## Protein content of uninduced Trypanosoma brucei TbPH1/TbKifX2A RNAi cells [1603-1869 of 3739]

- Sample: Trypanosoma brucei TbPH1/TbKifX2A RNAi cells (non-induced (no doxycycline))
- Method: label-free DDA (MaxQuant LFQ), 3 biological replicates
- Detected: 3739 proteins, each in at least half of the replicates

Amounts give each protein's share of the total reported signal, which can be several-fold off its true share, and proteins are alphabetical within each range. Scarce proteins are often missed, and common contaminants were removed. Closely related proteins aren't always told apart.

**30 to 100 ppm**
- CFAP43 – Cilia- and flagella-associated protein 43 [Q580P9]
- H2F2 – REH2-associated factor 2 [Q584U2]
- Tb11.v5.0365 – hypothetical protein, conserved [Tb11.v5.0365.1-p1]
- Tb11.v5.0807 – ribonuclease, putative [Tb11.v5.0807.1-p1]
- Tb927.1.1200 – Mitochondrial ribosomal protein S15
- Tb927.1.1420 – conserved protein, unknown function
- Tb927.1.1470 – conserved protein, unknown function
- Tb927.1.1540 – Tubulin/FtsZ family, putative
- Tb927.1.1960 – chaperone protein DnaJ, putative
- Tb927.1.2570 – coatomer beta subunit [Tb927.1.2570:mRNA-p1]
- Tb927.1.3010 – mRNA processing protein, putative
- Tb927.1.4050 – ser/thr protein phosphatase, putative
- Tb927.1.720 – phosphoglycerate kinase [Tb927.1.720:mRNA-p1]
- Tb927.1.840 – transmembrane protein, putative
- Tb927.10.10340 – structural maintenance of chromosome 2, putative [Tb927.10.10340:mRNA-p1]
- Tb927.10.11930 – beta-D-hydroxybutyrate dehydrogenase [Tb927.10.11930:mRNA-p1]
- Tb927.10.1210 – katanin, putative [Tb927.10.1210:mRNA-p1]
- Tb927.10.1230 – Enriched in surface-labeled proteome protein 23 [Tb927.10.1230:mRNA-p1]
- Tb927.10.12540 – NADH-ubiquinone oxidoreductase complex I subunit, putative [Tb927.10.12540:mRNA-p1]
- Tb927.10.12660 – pumilio/PUF RNA binding protein 2 [Tb927.10.12660:mRNA-p1]
- Tb927.10.12940 – predicted zinc finger protein [Tb927.10.12940:mRNA-p1]
- Tb927.10.13270 – Periodic tryptophan protein 2 homolog, putative [Tb927.10.13270:mRNA-p1]
- Tb927.10.13960 – paralyzed flagella protein 20 [Tb927.10.13960:mRNA-p1]
- Tb927.10.1430 – hypothetical protein, conserved [Tb927.10.1430:mRNA-p1]
- Tb927.10.14380 – Hsp70 protein, putative [Tb927.10.14380:mRNA-p1]
- Tb927.10.14570 – kinesin motor domain containing protein, putative [Tb927.10.14570:mRNA-p1]
- Tb927.10.14730 – chaperone protein DnaJ, putative [Tb927.10.14730:mRNA-p1]
- Tb927.10.14990 – intraflagellar transport protein 80 [Tb927.10.14990:mRNA-p1]
- Tb927.10.15000 – hypothetical protein, conserved [Tb927.10.15000:mRNA-p1]
- Tb927.10.15280 – Domain of Unknown Function (DUF1042), putative [Tb927.10.15280:mRNA-p1]
- Tb927.10.2380 – Tetratricopeptide repeat, putative [Tb927.10.2380:mRNA-p1]
- Tb927.10.2550 – malate dehydrogenase-related [Tb927.10.2550:mRNA-p1]
- Tb927.10.3500 – splicing factor u2af 65 kda subunit [Tb927.10.3500:mRNA-p1]
- Tb927.10.3570 – RNA editing exonuclease 2 [Tb927.10.3570:mRNA-p1]
- Tb927.10.3700 – AMP-activated protein kinase, gamma regulatory subunit [Tb927.10.3700:mRNA-p1]
- Tb927.10.3760 – vacuolar ATP synthase subunit d, putative [Tb927.10.3760:mRNA-p1]
- Tb927.10.3770 – predicted TPR repeat protein [Tb927.10.3770:mRNA-p1]
- Tb927.10.4130 – NADH-ubiquinone oxidoreductase B13 subunit [Tb927.10.4130:mRNA-p1]
- Tb927.10.4180 – TFIIF-stimulated CTD phosphatase, putative [Tb927.10.4180:mRNA-p1]
- Tb927.10.4270 – coatomer subunit zeta, putative [Tb927.10.4270:mRNA-p1]
- Tb927.10.460 – NIMA-related protein kinase [Tb927.10.460:mRNA-p1]
- Tb927.10.470 – choline dehydrogenase, putative [Tb927.10.470:mRNA-p1]
- Tb927.10.5230 – ADP-ribosylation factor-like protein 13, putative [Tb927.10.5230:mRNA-p1]
- Tb927.10.5380 – intraflagellar transport protein 122 [Tb927.10.5380:mRNA-p1]
- Tb927.10.5540 – hypothetical protein, conserved [Tb927.10.5540:mRNA-p1]
- Tb927.10.5660 – heat shock protein, putative [Tb927.10.5660:mRNA-p1]
- Tb927.10.600 – Mitochondrial ribosomal protein L29 [Tb927.10.600:mRNA-p1]
- Tb927.10.6220 – 5-3 exoribonuclease D [Tb927.10.6220:mRNA-p1]
- Tb927.10.6310 – major vault protein, putative [Tb927.10.6310:mRNA-p1]
- Tb927.10.6320 – CBF/Mak21 family, putative [Tb927.10.6320:mRNA-p1]
- Tb927.10.6960 – EF-hand domain-containing protein [Tb10.v4.0248]
- Tb927.10.6990 – hypothetical protein, conserved [Tb927.10.6990:mRNA-p1]
- Tb927.10.7020 – acid phosphatase, putative [Tb927.10.7020.2-p1]
- Tb927.10.7060 – Nucleoporin NUP96 [Tb927.10.7060:mRNA-p1]
- Tb927.10.7690 – Component of motile flagella 4 [Tb927.10.7690:mRNA-p1]
- Tb927.10.8630 – Sucrase/ferredoxin-like, putative [Tb927.10.8630:mRNA-p1]
- Tb927.10.9400 – splicing factor 1 [Tb927.10.9400:mRNA-p1]
- Tb927.10.9650 – Nucleoporin NUP152 [Tb927.10.9650:mRNA-p1]
- Tb927.11.10260 – Peroxin 3, putative [Tb927.11.10260:mRNA-p1]
- Tb927.11.10370 – glycosyl hydrolase-like protein [Tb927.11.10370:mRNA-p1]
- Tb927.11.10770 – VHS domain containing protein, putative [Tb927.11.10770:mRNA-p1]
- Tb927.11.10780 – Voltage-dependent anion channel, putative [Tb927.11.10780:mRNA-p1]
- Tb927.11.11000 – Calponin homology (CH) domain containing protein, putative [Tb927.11.11000:mRNA-p1]
- Tb927.11.11300 – hypothetical protein, conserved [Tb927.11.11300:mRNA-p1]
- Tb927.11.11550 – DNA topoisomerase II alpha, putative [Tb927.11.11550:mRNA-p1]
- Tb927.11.11700 – nucleotidyl transferase, putative [Tb927.11.11700:mRNA-p1]
- Tb927.11.12220 – catalytic subunit of the vacuolar transporter chaperone 4 [Tb927.11.12220:mRNA-p1]
- Tb927.11.12250 – DNA replication licensing factor MCM4 [Tb927.11.12250:mRNA-p1]
- Tb927.11.12410 – kinetoplastid kinetochore protein 10 [Tb927.11.12410:mRNA-p1]
- Tb927.11.12540 – leucine-rich repeat protein (LRRP), putative [Tb927.11.12540:mRNA-p1]
- Tb927.11.12610 – cyclin 1 [Tb927.11.12610:mRNA-p1]
- Tb927.11.12840 – Domain of unknown function (DUF4486), putative [Tb927.11.12840:mRNA-p1]
- Tb927.11.13010 – hypothetical protein [Tb927.11.13010:mRNA-p1]
- Tb927.11.13380 – VSG Exclusion Protein 2 [Tb927.11.13380:mRNA-p1]
- Tb927.11.13510 – hypothetical protein, conserved [Tb927.11.13510:mRNA-p1]
- Tb927.11.13730 – ornithine decarboxylase [Tb927.11.13730:mRNA-p1]
- Tb927.11.13740 – procyclic-enriched flagellar receptor adenylate cyclase 5 [Tb927.11.13740:mRNA-p1]
- Tb927.11.13750 – Ras-related protein Rab4 [Tb927.11.13750:mRNA-p1]
- Tb927.11.14200 – ubiquitin-conjugating enzyme CDC34 [Tb927.11.14200:mRNA-p1]
- Tb927.11.14390 – hypothetical protein, conserved [Tb927.11.14390:mRNA-p1]
- Tb927.11.14490 – RNA polymerase subunit, putative [Tb927.11.14490:mRNA-p1]
- Tb927.11.14900 – coatomer subunit epsilon [Tb927.11.14900:mRNA-p1]
- Tb927.11.15120 – hypothetical protein, conserved [Tb927.11.15120:mRNA-p1]
- Tb927.11.15220 – hypothetical protein, conserved [Tb927.11.15220:mRNA-p1]
- Tb927.11.15640 – mitochondrial RNA binding complex 1 subunit [Tb927.11.15640:mRNA-p1]
- Tb927.11.15760 – GPI transamidase subunit Tta1 [Tb927.11.15760:mRNA-p1]
- Tb927.11.15950 – amino acid transporter, putative [Tb927.11.15950:mRNA-p1]
- Tb927.11.160 – hypothetical protein, conserved [Tb927.11.160:mRNA-p1]
- Tb927.11.16450 – hypothetical protein, conserved [Tb927.11.16450:mRNA-p1]
- Tb927.11.16890 – Tetratricopeptide-like helical domain containing protein [Tb927.11.16890:mRNA-p1]
- Tb927.11.180 – electron transfer flavoprotein, putative [Tb927.11.180:mRNA-p1]
- Tb927.11.2090 – choline kinase [Tb927.11.2090:mRNA-p1]
- Tb927.11.2235 – hypothetical protein [Tb927.11.2235:mRNA-p1]
- Tb927.11.2370 – mRNA export factor MEX67 [Tb927.11.2370:mRNA-p1]
- Tb927.11.2380 – phosphoglycerate kinase, putative [Tb927.11.2380:mRNA-p1]
- Tb927.11.250 – ubiquitin carboxyl-terminal hydrolase, putative [Tb927.11.250:mRNA-p1]
- Tb927.11.2940 – hypothetical protein, conserved [Tb927.11.2940:mRNA-p1]
- Tb927.11.2950 – Nucleoporin NUP89 [Tb927.11.2950:mRNA-p1]
- Tb927.11.3070 – ribosome assembly protein RRB1, putative [Tb927.11.3070:mRNA-p1]
- Tb927.11.320 – dynein light chain 1, putative [Tb927.11.320:mRNA-p1]
- Tb927.11.3280 – Kinesin-13 5, putative [Tb927.11.3280:mRNA-p1]
- Tb927.11.3790 – hypothetical protein, conserved [Tb927.11.3790:mRNA-p1]
- Tb927.11.3830 – hypothetical protein, conserved [Tb927.11.3830:mRNA-p1]
- Tb927.11.3860 – hypothetical protein, conserved [Tb927.11.3860:mRNA-p1]
- Tb927.11.3880 – actin, putative [Tb927.11.3880:mRNA-p1]
- Tb927.11.3900 – glycosyltransferase family-like protein, putative [Tb927.11.3900:mRNA-p1]
- Tb927.11.4980 – ATP-dependent DEAD/H RNA helicase, putative [Tb927.11.4980:mRNA-p1]
- Tb927.11.5090 – aspartate aminotransferase, mitochondrial [Tb927.11.5090:mRNA-p1]
- Tb927.11.6000 – mitochondrial ribosomal protein L4 [Tb927.11.6000:mRNA-p1]
- Tb927.11.6330 – 6-phosphogluconolactonase [Tb927.11.6330:mRNA-p1]
- Tb927.11.6370 – leucine-rich repeat protein (LRRP), putative [Tb927.11.6370:mRNA-p1]
- Tb927.11.6390 – START domain containing protein, putative [Tb927.11.6390:mRNA-p1]
- Tb927.11.6530 – hypothetical protein, conserved [Tb927.11.6530:mRNA-p1]
- Tb927.11.6720 – mRNA cap guanine-N7 methyltransferase, putative [Tb927.11.6720:mRNA-p1]
- Tb927.11.6790 – Nucleolar protein 89 [Tb927.11.6790:mRNA-p1]
- Tb927.11.7702 – U6 snRNA-associated Sm-like protein LSm5 [Tb927.11.7702:mRNA-p1]
- Tb927.11.7930 – RNA polymerase B subunit RPB8, putative [Tb927.11.7930:mRNA-p1]
- Tb927.11.8030 – hypothetical protein, conserved [Tb927.11.8030:mRNA-p1]
- Tb927.11.8160 – dynein heavy chain, putative [Tb927.11.8160:mRNA-p1]
- Tb927.11.8950 – leucine rich repeat [Tb927.11.8950:mRNA-p1]
- Tb927.11.8990 – cation transporter, putative [Tb927.11.8990:mRNA-p1]
- Tb927.11.9080 – Nucleolar protein 136 [Tb927.11.9080:mRNA-p1]
- Tb927.11.9440 – Component of motile flagella 63 [Tb927.11.9440:mRNA-p1]
- Tb927.11.9510 – nucleic acid binding protein, putative [Tb927.11.9510:mRNA-p1]
- Tb927.2.1180 – retrotransposon hot spot protein 3 (RHS3), putative [Tb927.2.1180:mRNA-p1]
- Tb927.2.2140 – hypothetical protein, conserved [Tb927.2.2140:mRNA-p1]
- Tb927.2.2460 – ubiquitin-conjugating enzyme E2, putative [Tb927.2.2460:mRNA-p1]
- Tb927.2.4445 – hypothetical protein, conserved [Tb927.2.4445:mRNA-p1]
- Tb927.2.4830 – TFIIF-stimulated CTD phosphatase, putative [Tb927.2.4830:mRNA-p1]
- Tb927.2.5150 – TPR-repeat protein, putative [Tb927.2.5150:mRNA-p1]
- Tb927.2.5610 – Present in the outer mitochondrial membrane proteome 22B [Tb927.2.5610:mRNA-p1]
- Tb927.2.5870 – hypothetical protein, conserved [Tb927.2.5870:mRNA-p1]
- Tb927.2.6070 – mitochondrial RNA binding complex 1 subunit [Tb927.2.6070:mRNA-p1]
- Tb927.3.1060 – cAMP Response Protein 4 [Tb927.3.1060:mRNA-p1]
- Tb927.3.1300 – hypothetical protein, conserved [Tb927.3.1300:mRNA-p1]
- Tb927.3.1350 – hypothetical protein, conserved [Tb927.3.1350:mRNA-p1]
- Tb927.3.1430 – chaperone protein DnaJ, putative [Tb927.3.1430:mRNA-p1]
- Tb927.3.1720 – hypothetical protein, conserved [Tb927.3.1720:mRNA-p1]
- Tb927.3.1730 – hypothetical protein, conserved [Tb927.3.1730:mRNA-p1]
- Tb927.3.1940 – TLP18.3, Psb32 and MOLO-1 founding proteins of phosphatase, putative [Tb927.3.1940:mRNA-p1]
- Tb927.3.1970 – phosphopantothenoylcysteine synthetase, putative [Tb927.3.1970:mRNA-p1]
- Tb927.3.2370 – hypothetical protein, conserved [Tb927.3.2370:mRNA-p1]
- Tb927.3.3040 – Right handed beta helix region, putative [Tb927.3.3040:mRNA-p1]
- Tb927.3.3540 – Nucleoporin NUP53b [Tb927.3.3540:mRNA-p1]
- Tb927.3.3820 – hypothetical protein, conserved [Tb927.3.3820:mRNA-p1]
- Tb927.3.3850 – COPII coat assembly protein sec16 [Tb927.3.3850:mRNA-p1]
- Tb927.3.4000 – clathrin coat assembly protein ap19, putative [Tb927.3.4000:mRNA-p1]
- Tb927.3.4190 – endosomal integral membrane protein, putative [Tb927.3.4190:mRNA-p1]
- Tb927.3.4390 – dihydrolipoamide dehydrogenase [Tb927.3.4390:mRNA-p1]
- Tb927.3.4600 – hypothetical protein, conserved [Tb927.3.4600:mRNA-p1]
- Tb927.3.5020 – Flagellar Member 6 [Tb927.3.5020:mRNA-p1]
- Tb927.3.5500 – DNA-directed RNA polymerase II subunit 3, putative [Tb927.3.5500:mRNA-p1]
- Tb927.3.910 – tubulin gamma chain [Tb927.3.910:mRNA-p1]
- Tb927.4.1250 – peroxisome biogenesis factor 1, putative [Tb927.4.1250:mRNA-p1]
- Tb927.4.1340 – Cleavage and polyadenylation specificity factor subunit [Tb927.4.1340:mRNA-p1]
- Tb927.4.1720 – Nucleoside diphosphate kinase 3 [Tb927.4.1720:mRNA-p1]
- Tb927.4.1740 – Component of motile flagella 41 [Tb927.4.1740:mRNA-p1]
- Tb927.4.1870 – Serine/threonine-protein phosphatase 2A catalytic subunit, putative [Tb927.4.1870:mRNA-p1]
- Tb927.4.2110 – protein phosphatase 2C, putative [Tb927.4.2110:mRNA-p1]
- Tb927.4.2280 – hypothetical protein, conserved [Tb927.4.2280:mRNA-p1]
- Tb927.4.2540 – Neural precursor cell-expressed, developmently downregulated 8 [Tb927.4.2540:mRNA-p1]
- Tb927.4.2630 – ATP-dependent DEAD/H RNA helicase, putative [Tb927.4.2630:mRNA-p1]
- Tb927.4.3370 – hypothetical protein, conserved [Tb927.4.3370:mRNA-p1]
- Tb927.4.3510 – DNA-directed RNA polymerase subunit, putative [Tb927.4.3510:mRNA-p1]
- Tb927.4.3560 – protein phoshatase 1, putative [Tb927.4.3560:mRNA-p1]
- Tb927.4.3660 – hypothetical protein, conserved [Tb927.4.3660:mRNA-p1]
- Tb927.4.380 – WD domain, G-beta repeat, putative [Tb927.4.380:mRNA-p1]
- Tb927.4.4210 – ATP-dependent zinc metalloprotease AFG3-like, putative [Tb927.4.4210:mRNA-p1]
- Tb927.4.4370 – hypothetical protein, conserved [Tb927.4.4370.1:mRNA-p1]
- Tb927.4.5200 – Nucleoporin NUP62 [Tb927.4.5200:mRNA-p1]
- Tb927.4.5370 – Component of motile flagella 39 [Tb927.4.5370:mRNA-p1]
- Tb927.4.760 – AP-1 adapter complex gamma subunit, putative [Tb927.4.760:mRNA-p1]
- Tb927.5.1130 – hypothetical protein, conserved [Tb927.5.1130:mRNA-p1]
- Tb927.5.1250 – GAF domain/TIP41-like family, putative [Tb927.5.1250:mRNA-p1]
- Tb927.5.1280 – alanine racemase, putative [Tb927.5.1280:mRNA-p1]
- Tb927.5.1300 – V-type proton ATPase subunit a, putative [Tb927.5.1300:mRNA-p1]
- Tb927.5.1560 – ATP-dependent DEAD/H RNA helicase, putative [Tb927.5.1560:mRNA-p1]
- Tb927.5.1630 – hypothetical protein, conserved [Tb927.5.1630:mRNA-p1]
- Tb927.5.1730 – Ecotin-like protein 4 [Q57ZP2]
- Tb927.5.2270 – Component of motile flagella 44 [Tb927.5.2270:mRNA-p1]
- Tb927.5.2700 – otubain cysteine peptidase, Clan CA, family C65, putative [Tb927.5.2700:mRNA-p1]
- Tb927.5.3260 – WD domain, G-beta repeat, putative [Tb927.5.3260:mRNA-p1]
- Tb927.5.4040 – Mitochondrial SSU ribosomal protein, putative [Tb927.5.4040:mRNA-p1]
- Tb927.5.590 – protein phosphatase 1, regulatory subunit, putative [Tb927.5.590:mRNA-p1]
- Tb927.6.1190 – Plus-3 domain/Zinc finger, C3HC4 type (RING finger), putative [Tb927.6.1190:mRNA-p1]
- Tb927.6.1290 – hypothetical protein, conserved [Tb927.6.1290:mRNA-p1]
- Tb927.6.1550 – Leucine-rich repeat, ribonuclease inhibitor subtype domain-containing protein [Tb927.6.1550:mRNA-p1]
- Tb927.6.160 – retrotransposon hot spot protein 1 (RHS1), putative [Tb927.6.160:mRNA-p1]
- Tb927.6.1660 – hypothetical protein, conserved [Tb927.6.1660:mRNA-p1]
- Tb927.6.1860 – conserved protein [Tb927.6.1860:mRNA-p1]
- Tb927.6.2320 – hypothetical protein, conserved [Tb927.6.2320:mRNA-p1]
- Tb927.6.2390 – conserved hypothetical protein, putative [Tb927.6.2390:mRNA-p1]
- Tb927.6.2600 – Protein of unknown function (DUF1077), putative [Tb927.6.2600:mRNA-p1]
- Tb927.6.2780 – U3 small nuclear ribonucleoprotein (snRNP), putative [Tb927.6.2780:mRNA-p1]
- Tb927.6.2900 – dendritic cell-derived IFNG-induced protein [Tb927.6.2900:mRNA-p1]
- Tb927.6.4180 – FUN14 family, putative [Tb927.6.4180:mRNA-p1]
- Tb927.6.4410 – S-adenosylmethionine decarboxylase proenzyme [P50244]
- Tb927.6.4430 – homoserine kinase [Tb927.6.4430:mRNA-p1]
- Tb927.6.4750 – hypothetical protein, conserved [Tb927.6.4750:mRNA-p1]
- Tb927.6.840 – Flagellum attachment zone protein 29 [Tb927.6.840:mRNA-p1]
- Tb927.7.1290 – Protein of unknown function (DUF2012), putative [Tb927.7.1290:mRNA-p1]
- Tb927.7.2300 – Nucleoporin NUP132 [Tb927.7.2300:mRNA-p1]
- Tb927.7.2410 – Dynamin family, putative [Tb927.7.2410:mRNA-p1]
- Tb927.7.3180 – adaptor complex AP-1 medium subunit, putative [Tb927.7.3180:mRNA-p1]
- Tb927.7.3780 – Nuclear poly(A) polymerase 2 [Tb927.7.3780:mRNA-p1]
- Tb927.7.3880 – Basal body protein [Tb927.7.3880:mRNA-p1]
- Tb927.7.3920 – hypothetical protein, conserved [Tb927.7.3920:mRNA-p1]
- Tb927.7.4220 – WD domain, G-beta repeat/Dip2/Utp12 Family, putative [Tb927.7.4220:mRNA-p1]
- Tb927.7.4960 – hypothetical protein, conserved [Tb927.7.4960:mRNA-p1]
- Tb927.7.5230 – lanosterol synthase [Tb927.7.5230:mRNA-p1]
- Tb927.7.5700 – peripherally associated ATOM36 [Tb927.7.5700:mRNA-p1]
- Tb927.7.5840 – hypothetical protein, conserved [Tb927.7.5840:mRNA-p1]
- Tb927.7.6230 – ADP-ribosylation factor, putative [Tb927.7.6230:mRNA-p1]
- Tb927.7.640 – hypothetical protein, conserved [Tb927.7.640:mRNA-p1]
- Tb927.7.6660 – chaperone protein DnaJ, putative [Tb927.7.6660:mRNA-p1]
- Tb927.7.6930 – ATPase, putative [Tb927.7.6930:mRNA-p1]
- Tb927.7.7450 – GTP-binding protein, putative [Tb927.7.7450:mRNA-p1]
- Tb927.7.880 – RNA-binding protein, putative [Tb927.7.880:mRNA-p1]
- Tb927.7.940 – protein kinase C substrate protein, heavy chain, putative [Tb927.7.940:mRNA-p1]
- Tb927.7.970 – 60S ribosomal export protein NMD3 [Tb927.7.970:mRNA-p1]
- Tb927.8.1160 – vacuolar-type Ca2+-ATPase, putative [Tb927.8.1160:mRNA-p1]
- Tb927.8.1410 – pre-rrna-processing protein tsr1 homolog [Tb927.8.1410:mRNA-p1]
- Tb927.8.2020 – agmatinase, putative [Tb927.8.2020:mRNA-p1]
- Tb927.8.2080 – Fungal tRNA ligase phosphodiesterase domain containing protein, putative [Tb927.8.2080:mRNA-p1]
- Tb927.8.2150 – hypothetical protein, conserved [Tb927.8.2150:mRNA-p1]
- Tb927.8.2290 – hypothetical protein, conserved [Tb927.8.2290:mRNA-p1]
- Tb927.8.2330 – hypothetical protein, conserved [Tb927.8.2330:mRNA-p1]
- Tb927.8.2450 – 5-AMP-activated protein kinase subunit beta [Tb927.8.2450:mRNA-p1]
- Tb927.8.3840 – hypothetical protein, conserved [Tb927.8.3840:mRNA-p1]
- Tb927.8.3970 – oxidoreductase, putative [Tb927.8.3970:mRNA-p1]
- Tb927.8.4130 – class I transcription factor A, subunit 5b [Tb927.8.4130:mRNA-p1]
- Tb927.8.4390 – translation initiation factor eIF-2B subunit beta, putative [Tb927.8.4390:mRNA-p1]
- Tb927.8.4400 – Outer dynein arm docking complex protein 1, putative [Tb927.8.4400:mRNA-p1]
- Tb927.8.4690 – hypothetical protein, conserved [Tb927.8.4690:mRNA-p1]
- Tb927.8.5090 – DNA-directed RNA polymerase I largest subunit [Tb927.8.5090:mRNA-p1]
- Tb927.8.5200 – Mitochondrial SSU ribosomal protein, putative [Tb927.8.5200:mRNA-p1]
- Tb927.8.5400 – hypothetical protein, conserved [Tb927.8.5400:mRNA-p1]
- Tb927.8.550 – peptide methionine sulfoxide reductase, putative [Tb927.8.550:mRNA-p1]
- Tb927.8.560 – hypothetical protein, conserved [Tb927.8.560:mRNA-p1]
- Tb927.8.6200 – tubulin folding cofactor D, putative [Tb927.8.6200:mRNA-p1]
- Tb927.8.7120 – squalene synthase, putative [Tb927.8.7120:mRNA-p1]
- Tb927.8.7680 – amino acid transporter, putative [Tb927.8.7680:mRNA-p1]
- Tb927.8.8020 – monoglyceride lipase, putative [Tb927.8.8020:mRNA-p1]
- Tb927.8.8170 – RNA editing mediator complex protein 5 [Tb927.8.8170:mRNA-p1]
- Tb927.9.10500 – HAD hydrolase, TIGR01456 family/HAD hydrolase, family IIA, putative [Tb927.9.10500:mRNA-p1]
- Tb927.9.10530 – Flagellum attachment zone protein 4 [Tb927.9.10530:mRNA-p1]
- Tb927.9.12070 – hypothetical protein, conserved [Tb927.9.12070:mRNA-p1]
- Tb927.9.12170 – leucine-rich repeat protein (LRRP), putative [Tb927.9.12170:mRNA-p1]
- Tb927.9.12290 – Peroxin 19 [Tb927.9.12290:mRNA-p1]
- Tb927.9.12700 – phospholipase A1, putative [Tb927.9.12700:mRNA-p1]
- Tb927.9.13070 – Heat shock factor binding 1 domain-containing protein [Tb927.9.13070:mRNA-p1]
- Tb927.9.13320 – hypothetical protein, conserved [Tb927.9.13320:mRNA-p1]
- Tb927.9.13340 – Nop53 (60S ribosomal biogenesis), putative [Tb927.9.13340:mRNA-p1]
- Tb927.9.13580 – hypothetical protein, conserved [Tb927.9.13580:mRNA-p1]
- Tb927.9.13970 – KKT-interacting protein 9 [Tb927.9.13970:mRNA-p1]
- Tb927.9.1590 – hypothetical protein, conserved [Tb927.9.1590:mRNA-p1]
- Tb927.9.2120 – hypothetical protein, conserved [Tb927.9.2120:mRNA-p1]
- Tb927.9.3010 – hypothetical protein, conserved [Tb927.9.3010:mRNA-p1]
- Tb927.9.3630 – BSD domain containing protein, putative [Tb927.9.3630:mRNA-p1]
- Tb927.9.3770 – hypothetical protein, conserved [Tb927.9.3770:mRNA-p1]
- Tb927.9.4080 – Stumpy formation signalling pathway protein, putative [Tb927.9.4080:mRNA-p1]
- Tb927.9.4500 – heat shock protein, putative [Tb927.9.4500:mRNA-p1]
- Tb927.9.6040 – E1-like ubiquitin-activating enzyme, putative [Tb927.9.6040:mRNA-p1]
- Tb927.9.7250 – hypothetical protein, conserved [Tb927.9.7250:mRNA-p1]
- Tb927.9.8820 – hypothetical protein, conserved [Tb927.9.8820:mRNA-p1]
- Tb927.9.9520 – zinc finger protein family member, putative [Tb927.9.9520:mRNA-p1]
- Tb927.9.9730 – Flagellar pocket protein FP45 [Tb927.9.9730:mRNA-p1]